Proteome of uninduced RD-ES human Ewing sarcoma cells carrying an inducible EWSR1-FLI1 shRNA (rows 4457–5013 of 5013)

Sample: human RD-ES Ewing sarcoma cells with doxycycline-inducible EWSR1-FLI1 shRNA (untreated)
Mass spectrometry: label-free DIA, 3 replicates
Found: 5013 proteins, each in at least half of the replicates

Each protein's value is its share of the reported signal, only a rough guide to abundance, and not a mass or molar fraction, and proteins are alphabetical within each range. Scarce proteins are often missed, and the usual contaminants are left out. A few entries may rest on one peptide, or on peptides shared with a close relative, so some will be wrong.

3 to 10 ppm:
ALOX5 [P09917]
ASB6 [Q9NWX5]
ATP2B3 [Q16720]
ATP6V0C [P27449]
B4GALT1 [P15291]
BSDC1 [Q9NW68]
C19orf53 [Q9UNZ5]
CADM4 [Q8NFZ8]
CBX2 [Q14781]
CC2D1A [Q6P1N0]
CCDC90B [Q9GZT6]
CDK13 [Q14004]
CEBPB [P17676]
CHEK2 [O96017]
CIZ1 [Q9ULV3]
CNGB1 [Q14028]
COMMD1 [Q8N668]
CREG1 [O75629]
CSPG4 [Q6UVK1]
CSRP2 [Q16527]
DGKB [Q9Y6T7]
DNAJC19 [Q96DA6]
ECM1 [Q16610]
ECT2 [Q9H8V3]
EIF4ENIF1 [Q9NRA8]
ENPP1 [P22413]
ERCC3 [P19447]
FAHD2A [Q96GK7]
FAM241A [Q8N8J7]
FHL2 [Q14192]
FHL3 [Q13643]
FHL5 [Q5TD97]
FIBP [O43427]
FRMD8 [Q9BZ67]
GBP1 [P32455]
GLTP [Q9NZD2]
GRIPAP1 [Q4V328]
HACD2 [Q6Y1H2]
HAX1 [O00165]
HPS6 [Q86YV9]
LEPR [P48357]
MASTL [Q96GX5]
MFSD10 [Q14728]
MMTAG2 [Q9BU76]
MSH3 [P20585]
MTERF3 [Q96E29]
MTX3 [Q5HYI7]
NR2F2 [P24468]
NSRP1 [Q9H0G5]
OTUD5 [Q96G74]
PAXX [Q9BUH6]
PEX3 [P56589]
PIK3C2B [O00750]
PJA2 [O43164]
PKP2 [Q99959]
PMM1 [Q92871]
POLG2 [Q9UHN1]
POLR2F [P61218]
PRKCD [Q05655]
PRORP [O15091]
PSMG3 [Q9BT73]
PTPN7 [P35236]
RAB3IL1 [Q8TBN0]
RAB44 [Q7Z6P3]
RAI1 [Q7Z5J4]
RBM45 [Q8IUH3]
RCOR3 [Q9P2K3]
RING1 [Q06587]
RPAP1 [Q9BWH6]
RUSF1 [Q96GQ5]
SFRP2 [Q96HF1]
SFT2D3 [Q587I9]
SLC19A1 [P41440]
SLC35B1 [P78383]
SLC35E1 [Q96K37]
SLC39A11 [Q8N1S5]
SNAPIN [O95295]
SNX19 [Q92543]
STK24 [Q9Y6E0]
SULT1B1 [O43704]
TACC1 [O75410]
TAOK2 [Q9UL54]
TCEAL4 [Q96EI5]
THADA [Q6YHU6]
THSD4 [Q6ZMP0]
TIMM17A [Q99595]
TMA7 [Q9Y2S6]
TMEM128 [Q5BJH2]
TMEM168 [Q9H0V1]
TOP3A [Q13472]
TPST1 [O60507]
VTI1A [Q96AJ9]
WARS2 [Q9UGM6]
WIPI2 [Q9Y4P8]
ZNF197 [O14709]

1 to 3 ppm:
ABHD11 [Q8NFV4]
ABHD14B [Q96IU4]
ABL1 [P00519]
ABL2 [P42684]
ACBD5 [Q5T8D3]
ACBD6 [Q9BR61]
ADA [P00813]
ADGRA3 [Q8IWK6]
ADPRH [P54922]
AGO1 [Q9UL18]
AGPAT3 [Q9NRZ7]
AHDC1 [Q5TGY3]
AJUBA [Q96IF1]
AMBRA1 [Q9C0C7]
ANAPC5 [Q9UJX4]
ANO10 [Q9NW15]
ARF3 [P61204]
ARHGEF15 [O94989]
ARHGEF6 [Q15052]
ARMC9 [Q7Z3E5]
ATE1 [O95260]
ATG101 [Q9BSB4]
ATG13 [O75143]
ATP5IF1 [Q9UII2]
ATXN3 [P54252]
BACE2 [Q9Y5Z0]
BACH1 [O14867]
BCKDHA [P12694]
BCL7B [Q9BQE9]
BMI1 [P35226]
BNIP2 [Q12982]
BTK [Q06187]
C10orf90 [Q96M02]
C2CD5 [Q86YS7]
C6orf47 [O95873]
CAAP1 [Q9H8G2]
CABIN1 [Q9Y6J0]
CAMK4 [Q16566]
CCNB2 [O95067]
CCNDBP1 [O95273]
CCS [O14618]
CD58 [P19256]
CDC45 [O75419]
CDCA5 [Q96FF9]
CDK3 [Q00526]
CDK5RAP2 [Q96SN8]
CENPB [P07199]
CFAP36 [Q96G28]
CFAP74 [Q9C0B2]
CGAS [Q8N884]
CIAO2A [Q9H5X1]
CIR1 [Q86X95]
CKS1B [P61024]
CNPY4 [Q8N129]
CNRIP1 [Q96F85]
CNTNAP2 [Q9UHC6]
COG1 [Q8WTW3]
COX11 [Q9Y6N1]
CP [P00450]
CRELD2 [Q6UXH1]
CRTC3 [Q6UUV7]
CYSTM1 [Q9H1C7]
DCUN1D3 [Q8IWE4]
DDX60 [Q8IY21]
DEF6 [Q9H4E7]
DHODH [Q02127]
DNAJC16 [Q9Y2G8]
DNASE1L1 [P49184]
DPY30 [Q9C005]
DSCC1 [Q9BVC3]
DSN1 [Q9H410]
EGFL7 [Q9UHF1]
EHBP1L1 [Q8N3D4]
EIF1 [P41567]
ELP6 [Q0PNE2]
EMCN [Q9ULC0]
EPDR1 [Q9UM22]
FAM111B [Q6SJ93]
FAM118A [Q9NWS6]
FAM20A [Q96MK3]
FAM47A [Q5JRC9]
FAM83H [Q6ZRV2]
FAM8A1 [Q9UBU6]
FBLIM1 [Q8WUP2]
FBLN1 [P23142]
FHL1 [Q13642]
FOXK2 [Q01167]
FOXP4 [Q8IVH2]
FSTL1 [Q12841]
GABARAP [O95166]
GALNT3 [Q14435]
GARIN4 [Q8IYT1]
GEMIN8 [Q9NWZ8]
GLIPR2 [Q9H4G4]
GNB1L [Q9BYB4]
GTF2H4 [Q92759]
HDAC3 [O15379]
HEATR5A [Q86XA9]
HELZ2 [Q9BYK8]
HLA-G [P17693]
HMGCR [P04035]
ICMT [O60725]
IFRD1 [O00458]
IFRD2 [Q12894]
IKBKG [Q9Y6K9]
IL16 [Q14005]
IL18 [Q14116]
INO80 [Q9ULG1]
IQCA1L [A6NCM1]
ISCA1 [Q9BUE6]
ITGA2B [P08514]
KANK3 [Q6NY19]
KBTBD11 [O94819]
KCT2 [Q8NC54]
KCTD10 [Q9H3F6]
KCTD5 [Q9NXV2]
KDM6A [O15550]
KHDC4 [Q7Z7F0]
KIAA1143 [Q96AT1]
KIF18A [Q8NI77]
KIFAP3 [Q92845]
KLF16 [Q9BXK1]
KRT19 [P08727]
LDLRAP1 [Q5SW96]
LEG1 [Q6P5S2]
LEPROTL1 [O95214]
LGMN [Q99538]
LIMD2 [Q9BT23]
LOXL1 [Q08397]
LPIN1 [Q14693]
LRATD2 [Q96KN1]
LRCH1 [Q9Y2L9]
LRCH2 [Q5VUJ6]
LTBR [P36941]
LYRM4 [Q9HD34]
LYST [Q99698]
LYZ [P61626]
MAD2L1BP [Q15013]
MAST3 [O60307]
MAZ [P56270]
MCM10 [Q7L590]
MED12 [Q93074]
MED4 [Q9NPJ6]
MED8 [Q96G25]
MIB2 [Q96AX9]
MICU2 [Q8IYU8]
MID1 [O15344]
MIX23 [Q4VC31]
MKRN2 [Q9H000]
MOCS3 [O95396]
MRFAP1 [Q9Y605]
MRPL51 [Q4U2R6]
MRPS24 [Q96EL2]
MT-CO3 [P00414]
MT-ND2 [P03891]
MT-ND6 [P03923]
MTCL1 [Q9Y4B5]
MTCL2 [O94964]
MTG2 [Q9H4K7]
MTMR10 [Q9NXD2]
MTRES1 [Q9P0P8]
MTSS2 [Q765P7]
MYCBP [Q99417]
MYCBP2 [O75592]
MYH7 [P12883]
MYO1D [O94832]
NAA40 [Q86UY6]
NAT14 [Q8WUY8]
NCOA4 [Q13772]
NDRG1 [Q92597]
NDUFAF4 [Q9P032]
NDUFB7 [P17568]
NDUFC2 [O95298]
NEMP1 [O14524]
NENF [Q9UMX5]
NFKB2 [Q00653]
NFKBIA [P25963]
NKAP [Q8N5F7]
NMNAT1 [Q9HAN9]
NMT2 [O60551]
NOL8 [Q76FK4]
NOS3 [P29474]
NRF1 [Q16656]
NUDT19 [A8MXV4]
OCIAD2 [Q56VL3]
ONECUT3 [O60422]
ORMDL1 [Q9P0S3]
OSTF1 [Q92882]
OTC [P00480]
OTUD7B [Q6GQQ9]
PAAF1 [Q9BRP4]
PBLD [P30039]
PCCB [P05166]
PDP1 [Q9P0J1]
PEX11B [O96011]
PHF20L1 [A8MW92]
PI4KB [Q9UBF8]
PLA2G15 [Q8NCC3]
PLAU [P00749]
PLGRKT [Q9HBL7]
PLXDC2 [Q6UX71]
PLXNA1 [Q9UIW2]
PODXL2 [Q9NZ53]
POLR2K [P53803]
PPP1R2 [P41236]
PPP1R35 [Q8TAP8]
PPP2R2D [Q66LE6]
PPP2R5A [Q15172]
PRKAB2 [O43741]
PRKD3 [O94806]
PRPF18 [Q99633]
PSRC1 [Q6PGN9]
PTCD1 [O75127]
PTX3 [P26022]
RAB11FIP5 [Q9BXF6]
RAB22A [Q9UL26]
RAC2 [P15153]
RAD51 [Q06609]
RAD9A [Q99638]
RASA3 [Q14644]
RASAL2 [Q9UJF2]
RBL1 [P28749]
RBPMS [Q93062]
RECK [O95980]
REPIN1 [Q9BWE0]
RETREG3 [Q86VR2]
RGP1 [Q92546]
RICTOR [Q6R327]
RILPL1 [Q5EBL4]
RLF [Q13129]
RNASEH1 [O60930]
RND3 [P61587]
RNF138 [Q8WVD3]
RNF181 [Q9P0P0]
RPP25 [Q9BUL9]
RPS4Y1 [P22090]
RRAGA [Q7L523]
RRAGB [Q5VZM2]
RRAS [P10301]
RTKN [Q9BST9]
RTL8C [A6ZKI3]
SAP25 [Q8TEE9]
SFTPC [P11686]
SH3GL3 [Q99963]
SHANK2 [Q9UPX8]
SIPA1L1 [O43166]
SIRT2 [Q8IXJ6]
SLC25A25 [Q6KCM7]
SLC2A3 [P11169]
SMAD1 [Q15797]
SMAD2 [Q15796]
SMARCD3 [Q6STE5]
SMG6 [Q86US8]
SP1 [P08047]
SPECC1 [Q5M775]
SPRYD7 [Q5W111]
STAT2 [P52630]
STEAP1 [Q9UHE8]
STRIP2 [Q9ULQ0]
STX18 [Q9P2W9]
SUMF1 [Q8NBK3]
SURF2 [Q15527]
SYTL2 [Q9HCH5]
TBC1D17 [Q9HA65]
TBCEL [Q5QJ74]
TDP1 [Q9NUW8]
TENT4B [Q8NDF8]
TFPI [P10646]
TGS1 [Q96RS0]
THAP11 [Q96EK4]
TIMM23B [Q5SRD1]
TINF2 [Q9BSI4]
TIPIN [Q9BVW5]
TMEM132A [Q24JP5]
TMEM161A [Q9NX61]
TMEM179B [Q7Z7N9]
TMEM223 [A0PJW6]
TNIK [Q9UKE5]
TOR2A [Q5JU69]
TRIM38 [O00635]
TRIOBP [Q9H2D6]
TRMT5 [Q32P41]
TSSC4 [Q9Y5U2]
TTC38 [Q5R3I4]
TTC39C [Q8N584]
TTI2 [Q6NXR4]
TUBGCP6 [Q96RT7]
TXNDC15 [Q96J42]
UBE2E3 [Q969T4]
UQCRH [P07919]
USP36 [Q9P275]
UXT [Q9UBK9]
VEZT [Q9HBM0]
VMA12 [Q8N511]
VPS26C [O14972]
VPS37A [Q8NEZ2]
VPS50 [Q96JG6]
WASHC2C [Q9Y4E1]
WDR13 [Q9H1Z4]
WDR62 [O43379]
WDR81 [Q562E7]
WRN [Q14191]
WWC1 [Q8IX03]
YEATS2 [Q9ULM3]
YIPF6 [Q96EC8]
ZBTB8OS [Q8IWT0]
ZC3H3 [Q8IXZ2]
ZC3H8 [Q8N5P1]
ZNF292 [O60281]
ZNF384 [Q8TF68]
ZNF451 [Q9Y4E5]
ZNF516 [Q92618]
ZNF710 [Q8N1W2]

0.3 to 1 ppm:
ACSF3 [Q4G176]
AFF4 [Q9UHB7]
AK4 [P27144]
ALKBH4 [Q9NXW9]
AMOTL1 [Q8IY63]
AP5B1 [Q2VPB7]
APOBEC3C [Q9NRW3]
ARHGAP21 [Q5T5U3]
ARHGEF11 [O15085]
ARL5B [Q96KC2]
ATF7 [P17544]
ATG12 [O94817]
ATL1 [Q8WXF7]
B4GALT5 [O43286]
BRD8 [Q9H0E9]
BRMS1 [Q9HCU9]
C1QTNF3 [Q9BXJ4]
CASC3 [O15234]
CBX6 [O95503]
CCDC14 [Q49A88]
CD82 [P27701]
CDYL [Q9Y232]
CLEC14A [Q86T13]
CMTM6 [Q9NX76]
CPA4 [Q9UI42]
CPNE2 [Q96FN4]
CREBBP [Q92793]
CSGALNACT2 [Q8N6G5]
DENND10 [Q8TCE6]
DENND6A [Q8IWF6]
DHRS4 [Q9BTZ2]
DHX32 [Q7L7V1]
DMAC2L [Q99766]
DNAJB14 [Q8TBM8]
DUS1L [Q6P1R4]
ELOVL2 [Q9NXB9]
ETNK1 [Q9HBU6]
FAM169A [Q9Y6X4]
FEZ2 [Q9UHY8]
FIGNL1 [Q6PIW4]
FMNL2 [Q96PY5]
FRMD6 [Q96NE9]
FZD2 [Q14332]
GABPB1 [Q06547]
GIPC2 [Q8TF65]
GTPBP3 [Q969Y2]
INPP5F [Q9Y2H2]
KCNA10 [Q16322]
KCTD8 [Q6ZWB6]
KIFC3 [Q9BVG8]
KYAT1 [Q16773]
LEPROT [O15243]
MAFF [Q9ULX9]
MANBAL [Q9NQG1]
MAP1LC3A [Q9H492]
MAPK7 [Q13164]
MARS2 [Q96GW9]
MAU2 [Q9Y6X3]
MGAM2 [Q2M2H8]
MTFR1L [Q9H019]
MTFR2 [Q6P444]
NCKIPSD [Q9NZQ3]
NFYB [P25208]
NOL3 [O60936]
NR2C2AP [Q86WQ0]
OPA3 [Q9H6K4]
PAX3 [P23760]
PAXIP1 [Q6ZW49]
PCYOX1L [Q8NBM8]
PHKA1 [P46020]
PHRF1 [Q9P1Y6]
PLSCR1 [O15162]
PNKP [Q96T60]
POLR3E [Q9NVU0]
PPP3CC [P48454]
PPT2 [Q9UMR5]
PUM2 [Q8TB72]
RNF113A [O15541]
RNPC3 [Q96LT9]
RPS6KA1 [Q15418]
RRAGC [Q9HB90]
RRM2B [Q7LG56]
S100A16 [Q96FQ6]
SEMA3A [Q14563]
SEMA4C [Q9C0C4]
SFXN4 [Q6P4A7]
SH3BGRL2 [Q9UJC5]
SLBP [Q14493]
SLC17A5 [Q9NRA2]
SLC39A9 [Q9NUM3]
SLC44A2 [Q8IWA5]
SLC48A1 [Q6P1K1]
SMG5 [Q9UPR3]
SNX24 [Q9Y343]
SPRY4 [Q9C004]
SRGAP1 [Q7Z6B7]
SRSF8 [Q9BRL6]
SSBP3 [Q9BWW4]
STARD9 [Q9P2P6]
SUPT3H [O75486]
TBPL1 [P62380]
TLK1 [Q9UKI8]
TMEM39A [Q9NV64]
TPM2 [P07951]
TRHDE [Q9UKU6]
TTC17 [Q96AE7]
TXN2 [Q99757]
TYROBP [O43914]
URGCP [Q8TCY9]
USP22 [Q9UPT9]
USP33 [Q8TEY7]
USP54 [Q70EL1]
VPS41 [P49754]
WWP2 [O00308]
ZBTB25 [P24278]
ZKSCAN8 [Q15776]
ZMIZ2 [Q8NF64]
ZNF253 [O75346]
ZNF346 [Q9UL40]

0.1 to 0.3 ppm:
ARHGEF28 [Q8N1W1]
ATG4A [Q8WYN0]
BEND3 [Q5T5X7]
CASP9 [P55211]
CLASRP [Q8N2M8]
CLN3 [Q13286]
CNOT6L [Q96LI5]
CYBRD1 [Q53TN4]
DAB1 [O75553]
DAP [P51397]
DOP1B [Q9Y3R5]
GULP1 [Q9UBP9]
ITSN2 [Q9NZM3]
MEX3D [Q86XN8]
MIEF1 [Q9NQG6]
OGFRL1 [Q5TC84]
OMA1 [Q96E52]
PMS1 [P54277]
POC5 [Q8NA72]
PRSS23 [O95084]
SLC9B2 [Q86UD5]
SP3 [Q02447]
TRAPPC6B [Q86SZ2]
TSR3 [Q9UJK0]
ZC2HC1A [Q96GY0]

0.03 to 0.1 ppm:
AKT3 [Q9Y243]
CHURC1 [Q8WUH1]
PIAS2 [O75928]
ST7 [Q9NRC1]
TENM2 [Q9NT68]